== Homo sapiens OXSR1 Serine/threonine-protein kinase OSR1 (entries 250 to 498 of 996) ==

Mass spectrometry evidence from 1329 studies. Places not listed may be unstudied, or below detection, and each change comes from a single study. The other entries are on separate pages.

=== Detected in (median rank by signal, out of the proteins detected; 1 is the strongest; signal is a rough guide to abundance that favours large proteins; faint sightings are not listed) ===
  T2 cells [rank 1200 of 4700 (1 study)]
  pancreatic duct-like organoids [rank 1200 of 5200 (2 studies)]
  intestinal organoid monolayers (Homo sapiens with microbial community) [rank 1400 of 6300 (1 study)]
  iPSC-derived macrophages [rank 1100 of 4500 (4 studies, 600 to 3600)]
  kidney organoids [rank 1100 of 3800 (2 studies, 1000 to 1100)]
  KG-1a cells [rank 1300 of 6000 (1 study)]
  Huh7 cells (Homo sapiens with MERS coronavirus) [rank 1400 of 6900 (1 study)]
  mature monocyte-derived dendritic cells (Homo sapiens with human herpesvirus 2) [rank 1100 of 3800 (1 study)]
  RS4;11 cells [rank 1300 of 5800 (1 study)]
  naive B cells [rank 980 of 3300 (2 studies, 800 to 1200)]
  BT-549 cells [rank 1300 of 5900 (4 studies, 1000 to 2900)]
  CD8+ T cell clones [rank 910 of 2800 (1 study)]
  interventricular septum [rank 1300 of 5400 (1 study)]
  induced pluripotent stem cells [rank 1500 of 7300 (17 studies, middle half 1300 to 2300)]
  CD8+ T cells [rank 840 of 2400 (4 studies, 680 to 1000)]
  cerebellar cortex [rank 480 of 790 (1 study)]
  U937 cells [rank 1300 of 5400 (6 studies, 790 to 1700)]
  HCT-15 cells [rank 1300 of 5900 (2 studies, 1300 to 1400)]
  iris [rank 910 of 2800 (1 study)]
  limbal epithelial stem cells [rank 1100 of 4100 (1 study)]
  cardiac fibroblasts [rank 980 of 3200 (2 studies, 540 to 1400)]
  monocytes [rank 930 of 2900 (4 studies, 920 to 1900)]
  adrenal gland [rank 1400 of 6300 (3 studies, 1100 to 2200)]
  exocrine pancreas [rank 1300 of 5800 (2 studies, 1300 to 1400)]
  LNCaP AI cells [rank 1400 of 6700 (1 study)]
  myoblasts (Homo sapiens with Zika virus) [rank 1000 of 3300 (1 study)]
  tonsil [rank 1000 of 3600 (2 studies, 980 to 1100)]
  skin fibroblasts [rank 1100 of 4100 (9 studies, middle half 900 to 1600)]
  pelvis [rank 1300 of 5400 (1 study)]
  SUP-T1 cells [rank 910 of 2700 (2 studies, 780 to 1000)]
  NCI-H1568 cells [rank 1500 of 7200 (1 study)]
  Calu-3 cells (Homo sapiens with Severe acute respiratory syndrome coronavirus 2) [rank 1500 of 7400 (4 studies, 1100 to 2100)]
  prostate [rank 1200 of 4700 (2 studies, 820 to 1600)]
  BeWo b30 cells [rank 1100 of 4000 (1 study)]
  pancreatic islets [rank 1200 of 4700 (3 studies, 800 to 1300)]
  triple-negative breast cancer cells [rank 840 of 2300 (1 study)]
  spinal cord [rank 510 of 820 (1 study)]
  PLB-985 cells [rank 1400 of 5900 (1 study)]
  synovial membrane [rank 1500 of 7000 (1 study)]
  microglia [rank 1500 of 7200 (1 study)]
  trophoblast stem cells [rank 1300 of 5200 (2 studies, 580 to 2000)]
  MCF10A cells [rank 1300 of 5600 (9 studies, middle half 980 to 1400)]
  A549 cells (Homo sapiens with Simian adenovirus Y25 with Severe acute respiratory syndrome coronavirus 2) [rank 1400 of 6400 (1 study)]
  WI-38 cells [rank 900 of 2500 (1 study)]
  PL-21 cells [rank 1400 of 5700 (1 study)]
  HFFF-TERT fibroblasts (Homo sapiens with human cytomegalovirus) [rank 1400 of 5800 (1 study)]
  UPMM2 cells [rank 990 of 3000 (1 study)]
  Capan-2 cells [rank 1100 of 3600 (2 studies, 800 to 1400)]
  U1 cells (Homo sapiens with Human immunodeficiency virus 1) [rank 1500 of 6400 (1 study)]
  aortic endothelial cells [rank 1400 of 6100 (2 studies, 1200 to 1600)]
  MKL-1 cells (Homo sapiens with Merkel cell polyomavirus) [rank 1100 of 3900 (1 study)]
  intervertebral disc [rank 680 of 1400 (1 study)]
  ML-2 cells [rank 1400 of 5800 (1 study)]
  AMO-1 cells [rank 1100 of 3900 (2 studies, 770 to 1500)]
  GAMG cells [rank 1500 of 7000 (2 studies)]
  SNU-C5 cells (Homo sapiens with Escherichia coli) [rank 1700 of 9100 (1 study)]
  thyroid gland [rank 1200 of 4100 (2 studies, 850 to 1500)]
  low-grade serous ovarian carcinoma cell lines [rank 1400 of 5500 (1 study)]
  mesenchymal stem cells [rank 1500 of 6300 (3 studies, 850 to 2500)]
  OECM-1 cells [rank 1500 of 6700 (1 study)]
  monocytes (Homo sapiens with Zika virus) [rank 980 of 2800 (1 study)]
  MDA-MB-415 cells [rank 1200 of 4000 (1 study)]
  iPSC-derived astrocytes (Homo sapiens with JC polyomavirus) [rank 1600 of 7600 (1 study)]
  adipose tissue mast cells [rank 1000 of 3000 (1 study)]
  valve interstitial cells [rank 1600 of 7600 (1 study)]
  trigeminal ganglion [rank 890 of 2300 (1 study)]
  iPSC-derived astrocytes [rank 1500 of 6800 (4 studies, 940 to 2100)]
  JeKo-1 cells [rank 1400 of 5500 (1 study)]
  T47D cells [rank 1200 of 4300 (8 studies, middle half 1100 to 1300)]
  cultured cancer cells [rank 1700 of 8300 (1 study)]
  activated CD4+ T cells [rank 1100 of 3400 (1 study)]
  myoblasts [rank 970 of 2700 (2 studies, 940 to 1000)]
  HMC3 cells [rank 1700 of 8100 (2 studies, 1600 to 1700)]
  Mono-Mac-6 cells [rank 1400 of 6000 (1 study)]
  ALL-SIL cells [rank 1100 of 3300 (1 study)]
  brain organoids (Homo sapiens with Oropouche virus) [rank 1400 of 5200 (1 study)]
  ovarian carcinoma [rank 1200 of 4400 (1 study)]
  ventricular zone [rank 950 of 2600 (1 study)]
  fibroblasts (Homo sapiens with human cytomegalovirus) [rank 1500 of 6600 (1 study)]
  iPSC-derived cardiomyocyte differentiation culture [rank 1200 of 4400 (1 study)]
  KM12L4a cells [rank 1400 of 5600 (1 study)]
  SNU-C5 cells [rank 1700 of 8000 (1 study)]
  epidermis [rank 900 of 2200 (2 studies, 800 to 1000)]
  dermal interstitial fluid [rank 570 of 900 (1 study)]
  MO3.13 cells [rank 1100 of 3200 (1 study)]
  left ventricle [rank 1400 of 5000 (5 studies, 1100 to 1600)]
  HCC1937 cells [rank 1200 of 4100 (1 study)]
  HFF-1 cells [rank 1300 of 4700 (4 studies, 720 to 1500)]
  1BR3-hTERT cells [rank 1600 of 7400 (1 study)]
  KBM-7 cells [rank 1700 of 7500 (1 study)]
  mitral valve [rank 1000 of 3000 (1 study)]
  induced regulatory T cells [rank 1100 of 3500 (1 study)]
  SW1990 cells [rank 1600 of 7000 (1 study)]
  thymus [rank 1100 of 3100 (1 study)]
  OCI-Ly1 cells [rank 1700 of 7900 (1 study)]
  Flp-In T-REx 293 cells [rank 1800 of 8300 (1 study)]
  HCA2 fibroblasts [rank 860 of 2000 (1 study)]
  iPSC-derived microglia [rank 1300 of 4800 (4 studies, 790 to 1700)]
  HEK293A cells [rank 1300 of 4400 (1 study)]
  PEER cells [rank 1100 of 3400 (1 study)]
  frontal lobe [rank 1100 of 3000 (1 study)]
  infrarenal aorta [rank 940 of 2300 (1 study)]
  HSB-2 cells [rank 1100 of 3300 (1 study)]
  skull [rank 1300 of 4200 (2 studies, 1200 to 1300)]
  lung adenocarcinoma cells [rank 1600 of 7100 (2 studies, 1500 to 1800)]
  testis [rank 1200 of 3900 (2 studies, 960 to 1500)]
  A549 cells [rank 1500 of 6200 (26 studies, middle half 1300 to 1900)]
  MOLT-16 cells [rank 1100 of 3400 (1 study)]
  NB4 cells [rank 1400 of 4900 (2 studies, 1100 to 1600)]
  carotid atherosclerotic plaque [rank 1100 of 3000 (2 studies, 890 to 1300)]
  gastric cancer cell lines [rank 1700 of 7500 (1 study)]
  blood serum [rank 710 of 1300 (1 study)]
  melanoma tumor [rank 1000 of 2700 (1 study)]
  skeletal muscle [rank 910 of 2100 (16 studies, middle half 770 to 1100)]
  skin [rank 1200 of 3400 (10 studies, middle half 1100 to 1400)]
  OCI-AML5 cells [rank 1500 of 5900 (1 study)]
  143B cells [rank 1300 of 4500 (1 study)]
  HL-60 cells [rank 1400 of 5400 (5 studies, 1100 to 1800)]
  COR-L24 cells [rank 1800 of 8500 (1 study)]
  GSC456 glioblastoma stem cells [rank 1700 of 7000 (1 study)]
  OE19 cells [rank 1100 of 3200 (1 study)]
  Mast97 cells [rank 1900 of 8700 (1 study)]
  mesangial cells [rank 1600 of 6800 (1 study)]
  dermal lymphatic endothelial cells [rank 1400 of 4600 (1 study)]
  MM6 cells [rank 1500 of 5900 (1 study)]
  type 2 skeletal muscle fibers [rank 870 of 1900 (1 study)]
  heart left ventricle [rank 1300 of 4300 (4 studies, 990 to 1700)]
  HaCaT cells [rank 1500 of 5800 (5 studies, 1000 to 2000)]
  A549-hACE2 cells (Homo sapiens with Severe acute respiratory syndrome coronavirus 2) [rank 1600 of 6700 (1 study)]
  blood platelets [rank 1000 of 2600 (4 studies, 810 to 1200)]
  maternal-fetal contact region [rank 690 of 1200 (1 study)]
  iPS cells [rank 1200 of 3400 (5 studies, 590 to 1200)]
  Tig120 fibroblasts [rank 1200 of 3500 (1 study)]
  pluripotent stem cells [rank 1500 of 5600 (1 study)]
  skin mast cells [rank 1100 of 2900 (1 study)]
  premotor cortex [rank 1200 of 3700 (1 study)]
  NLF cells [rank 1200 of 3600 (1 study)]
  HK-2 cells (Homo sapiens with Severe acute respiratory syndrome coronavirus 2) [rank 1300 of 4300 (1 study)]
  A549-hACE2 cells [rank 1700 of 6700 (1 study)]
  Ramos cells [rank 1400 of 4500 (5 studies, 370 to 1800)]
  HT-1080 cells [rank 1400 of 5000 (5 studies, 730 to 1500)]
  umbilical vein endothelial cells [rank 1500 of 5600 (4 studies, 1000 to 2600)]
  KM12 cells [rank 1500 of 5500 (2 studies, 1100 to 1900)]
  CD34+ bone marrow cells [rank 1300 of 4100 (1 study)]
  keratinocytes [rank 1300 of 4100 (6 studies, 600 to 2300)]
  RD cells [rank 1800 of 7700 (2 studies, 1100 to 2500)]
  rectal cancer [rank 1300 of 4000 (1 study)]
  HEK293T cells [rank 1500 of 5300 (42 studies, middle half 1200 to 1800)]
  BEAS-2B cells [rank 1500 of 5100 (2 studies, 1200 to 1700)]
  stem cell-derived cerebral organoids [rank 1500 of 5600 (1 study)]
  Expi293F cells [rank 1200 of 3400 (1 study)]
  head and neck squamous cell carcinoma tumor [rank 2000 of 9200 (1 study)]
  DLD-1 cells [rank 1400 of 4600 (7 studies, 1000 to 2600)]
  iPSC-derived neural cells [rank 1900 of 8300 (1 study)]
  embryo [rank 710 of 1200 (1 study)]
  pancreas [rank 1400 of 4500 (5 studies, 1300 to 3100)]
  CD3+ T cells [rank 1100 of 3100 (1 study)]
  brown adipocytes [rank 1100 of 3100 (1 study)]
  jejunal enteroids [rank 1700 of 6700 (1 study)]
  white matter [rank 1200 of 3600 (3 studies, 770 to 2300)]
  endothelial colony forming cells [rank 1900 of 8300 (1 study)]
  2102Ep cells [rank 1200 of 3200 (1 study)]
  bone marrow leukemic blasts [rank 960 of 2200 (1 study)]
  lung tumor [rank 1400 of 4700 (5 studies, 1300 to 1800)]
  subcutaneous adipose tissue [rank 1300 of 3900 (2 studies, 1200 to 1400)]
  ReN-derived astrocytes [rank 1000 of 2300 (1 study)]
  substantia nigra [rank 1500 of 5000 (2 studies, 860 to 2100)]
  SW480 cells [rank 1700 of 6900 (7 studies, 670 to 2200)]
  cardiac microtissue [rank 1200 of 3300 (1 study)]
  OE33 cells [rank 1400 of 4600 (2 studies, 510 to 2300)]
  B cells [rank 1400 of 4400 (2 studies, 740 to 2000)]
  thyroid [rank 950 of 2100 (2 studies, 610 to 1300)]
  Burkitt lymphoma tumor [rank 1500 of 4900 (1 study)]
  patient-derived tumoroids [rank 1700 of 6600 (1 study)]
  bone marrow mesenchymal progenitor cells [rank 1200 of 3500 (1 study)]
  pancreatic tumor [rank 1900 of 8200 (2 studies, 1600 to 2200)]
  trophectoderm stem cells [rank 1100 of 3000 (1 study)]
  sperm [rank 1500 of 5000 (5 studies, 620 to 1700)]
  MM.1S cells [rank 1600 of 5600 (8 studies, middle half 1300 to 1700)]
  OVCAR-3 cells [rank 1900 of 8700 (2 studies, 870 to 3000)]
  platelets [rank 1200 of 3300 (4 studies, 900 to 1500)]
  brain microvascular endothelial cells [rank 1500 of 4900 (5 studies, 1200 to 2200)]
  astrocytes [rank 1300 of 4000 (3 studies, 760 to 1900)]
  anterior lens capsule [rank 1600 of 5500 (1 study)]
  cerebral cortex [rank 1600 of 5500 (5 studies, 390 to 2800)]
  prostate tumor xenograft [rank 820 of 1500 (1 study)]
  hepatic stellate cells [rank 1700 of 6400 (1 study)]
  appendix [rank 950 of 2000 (1 study)]
  MAST109 cells [rank 2000 of 8700 (1 study)]
  MDA-MB-468 cells [rank 1700 of 6700 (3 studies, 1700 to 2000)]
  low-density neutrophils [rank 1200 of 3200 (1 study)]
  high-grade glioma [rank 1200 of 3500 (2 studies, 740 to 1800)]
  monocyte-derived macrophages [rank 1500 of 5000 (8 studies, middle half 1400 to 1900)]
  ABC-1 cells [rank 1200 of 3300 (1 study)]
  iPSC-derived cardiomyocytes [rank 1400 of 4600 (8 studies, middle half 1300 to 1700)]
  prostate cancer organoids [rank 1800 of 7100 (1 study)]
  primary hepatocytes [rank 1600 of 5400 (2 studies, 1500 to 1600)]
  OV81.2 cells [rank 1800 of 7200 (1 study)]
  liver metastasis [rank 1800 of 7000 (1 study)]
  gastric tumor tissue [rank 820 of 1500 (1 study)]
  ovarian clear cell carcinoma cells [rank 1700 of 6100 (1 study)]
  iPSC-derived podocytes [rank 1200 of 3400 (1 study)]
  NBL-S cells [rank 1300 of 3900 (1 study)]
  type 1 skeletal muscle fibers [rank 930 of 1900 (1 study)]
  LN-18 cells [rank 1000 of 2300 (1 study)]
  regulatory T cells [rank 1200 of 3100 (1 study)]
  Panc-1 cells [rank 1700 of 5900 (7 studies, 1300 to 3100)]
  colorectal tumor [rank 1400 of 4000 (5 studies, 1200 to 1700)]
  jejunal enterocytes [rank 1700 of 6200 (1 study)]
  Huh7 xenograft tumor (Homo sapiens with Mus musculus) [rank 1400 of 4400 (1 study)]
  UPMM3 cells [rank 1200 of 3200 (1 study)]
  colon goblet cells [rank 1800 of 6800 (1 study)]
  brain [rank 1500 of 5100 (3 studies, 1100 to 1700)]
  WM-266-4 cells [rank 1100 of 2500 (1 study)]
  jejunal mucosa [rank 1700 of 6400 (1 study)]
  HFF-1 cells (Homo sapiens with Monkeypox virus) [rank 1200 of 3000 (1 study)]
  AML cells [rank 1700 of 5800 (4 studies, 1300 to 2300)]
  A673 cells [rank 1700 of 5900 (2 studies, 1300 to 2100)]
  Hs 578T cells [rank 1600 of 5600 (2 studies, 1400 to 1900)]
  cervical squamous cell carcinoma cells [rank 1700 of 6300 (1 study)]
  NCI-H660 cells [rank 2100 of 9500 (1 study)]
  left atrium [rank 1600 of 5300 (1 study)]
  urothelial cells [rank 1900 of 7500 (1 study)]
  double-positive cells [rank 1700 of 5800 (1 study)]
  femoral artery [rank 1300 of 3600 (1 study)]
  WaGa cells (Homo sapiens with Merkel cell polyomavirus) [rank 1400 of 4200 (1 study)]
  right atrium [rank 1600 of 5200 (2 studies, 1400 to 1800)]
  urothelial tumoroids [rank 1400 of 3800 (1 study)]
  RPMI-8226 cells [rank 1700 of 6200 (2 studies, 1300 to 2100)]
  HGEK-16 gingival keratinocytes (Homo sapiens with Aggregatibacter actinomycetemcomitans) [rank 1300 of 3300 (1 study)]
  AML blasts [rank 1700 of 5800 (2 studies, 1400 to 1900)]
  neurons [rank 1700 of 5800 (1 study)]
  Calu-3 cells [rank 1900 of 7400 (2 studies, 1000 to 2800)]
  nasal secretions [rank 830 of 1400 (1 study)]
  BT-474 cells [rank 1700 of 5800 (4 studies, 1100 to 2100)]
  tumor pericytes [rank 1700 of 5600 (1 study)]
  peripheral blood leukemia cells [rank 1700 of 5600 (3 studies, 1600 to 2500)]
  cardiac organoids [rank 1600 of 5200 (2 studies, 940 to 2300)]
  colon [rank 1500 of 4300 (8 studies, middle half 1300 to 1600)]
  THP-1 macrophages (Homo sapiens with Vaccinia virus) [rank 1900 of 7200 (1 study)]
  olfactory neuroepithelial cells [rank 1200 of 2900 (1 study)]
  adipocytes [rank 1400 of 3700 (2 studies, 1200 to 1500)]
  exocrine pancreas parenchyma [rank 1100 of 2500 (1 study)]
  NUGC cells [rank 1100 of 2200 (1 study)]
  urothelial tumor cells [rank 1400 of 3700 (1 study)]
  prostate cancer cells [rank 2000 of 8400 (2 studies, 780 to 3300)]
  OKF6/TERT1 cells [rank 1400 of 4100 (1 study)]
  glioblastoma cells [rank 1400 of 3600 (7 studies, 870 to 1800)]
  thoracic aorta [rank 1900 of 6800 (1 study)]